Pseudomonas aeruginosa DUF748 domain-containing protein (PA4735) [Q9HV64]

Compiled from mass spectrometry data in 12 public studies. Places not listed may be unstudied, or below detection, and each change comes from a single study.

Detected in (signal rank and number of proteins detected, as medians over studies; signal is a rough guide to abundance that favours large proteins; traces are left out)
cultured cells (Pseudomonas aeruginosa with Pseudomonas phage WCHPA-P1) — rank 730 of 3400 (1 study)
cultured cells (Pseudomonas aeruginosa with Pseudomonas phage phiKZ) — rank 830 of 3000 (2 studies, 460 to 1200)
cultured cells — rank 820 of 2800 (9 studies, middle half 540 to 1000)
intracellular in epithelial cells (Pseudomonas aeruginosa with Homo sapiens) — rank 1200 of 4200 (1 study)

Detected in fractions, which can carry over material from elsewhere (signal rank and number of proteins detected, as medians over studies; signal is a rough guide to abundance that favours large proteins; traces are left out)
cultured cells, extracellular vesicles — rank 270 of 1200 (1 study)

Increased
carbenicillin (4 h) vs untreated 4 h control, in Pseudomonas aeruginosa clinical isolate LESB58 grown in cation-adjusted Mueller-Hinton broth: 6.3× (n=4)
carbenicillin (4 h) vs untreated 4 h control, in Pseudomonas aeruginosa clinical isolate LESlike1 grown in cation-adjusted Mueller-Hinton broth: 1.6× (n=4)